**Bcar1 (Breast cancer anti-estrogen resistance protein 1) in Rattus norvegicus**

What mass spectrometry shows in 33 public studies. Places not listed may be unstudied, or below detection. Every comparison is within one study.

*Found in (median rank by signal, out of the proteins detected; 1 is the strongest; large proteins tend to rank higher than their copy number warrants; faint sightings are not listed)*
- cardiac fibroblasts | no. 1100 of 2800 (1 study)
- astrocytes | no. 1600 of 3700 (1 study)
- hippocampus | no. 2700 of 8000 (3 studies, 2600 to 2800)
- spinal cord | no. 2400 of 6200 (3 studies, 1400 to 3400)
- heart primordium | no. 2600 of 7200 (1 study)
- PC12 cells | no. 1900 of 3900 (1 study)
- Sertoli cells | no. 2000 of 4400 (1 study)
- primitive heart tube | no. 2600 of 7100 (1 study)
- cultured neuronal cells | no. 2500 of 6300 (1 study)
- liver | no. 2100 of 4100 (5 studies, 540 to 4500)
- cerebellum molecular layer | no. 2400 of 5100 (1 study)
- INS-1 832/13 cells | no. 2100 of 3200 (1 study)
- cardiomyocytes | no. 2400 of 4000 (3 studies, 1500 to 2800)
- cerebellar white matter | no. 2600 of 4900 (1 study)
- frontal cortex | no. 2900 of 5800 (2 studies, 2600 to 3300)
- brain | no. 3100 of 6100 (2 studies, 2500 to 3600)
- nucleus accumbens | no. 3300 of 5900 (2 studies, 3000 to 3500)
- kidney | no. 3200 of 5100 (4 studies, 1700 to 4900)
- spermatocytes | no. 3000 of 4300 (1 study)
- kidney tubules | no. 3600 of 5900 (1 study)
- heart | no. 4400 of 6700 (1 study)
- bone marrow mesenchymal stromal cells | no. 4800 of 7300 (1 study)
- neurointermediate lobe of pituitary | no. 4900 of 7000 (1 study)
- INS-1E cells | no. 6300 of 10000 (1 study)

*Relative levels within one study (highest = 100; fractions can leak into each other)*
- liver 100, kidney 3, brain 3, lung 3, down to testis 3

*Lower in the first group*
- thapsigargin 200 nM (16 h) vs untreated, in rat INS-1E insulinoma cells: 1.4× (n=2)
- thapsigargin 200 nM (24 h) vs untreated, in rat INS-1E insulinoma cells: 1.6× (n=2)

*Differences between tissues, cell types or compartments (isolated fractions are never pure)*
- cytoplasm vs total lysate, in Rattus norvegicus INS-1E cells: 1.7× higher (n=3)